## Oryza sativa Os04g0613700 – cDNA clone:J013000B13, full insert sequence

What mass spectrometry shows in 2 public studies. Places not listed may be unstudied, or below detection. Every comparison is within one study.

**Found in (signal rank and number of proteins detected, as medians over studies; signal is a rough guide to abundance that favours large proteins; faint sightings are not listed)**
* seed — #1500 of 6000 (1 study)
* shoot — #2500 of 4300 (1 study)
* shoot (Oryza sativa with Rhizoctonia solani) — #2700 of 4300 (1 study)

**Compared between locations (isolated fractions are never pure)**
* seed vs leaf [Oryza sativa]: 2.3-fold lower (n=3)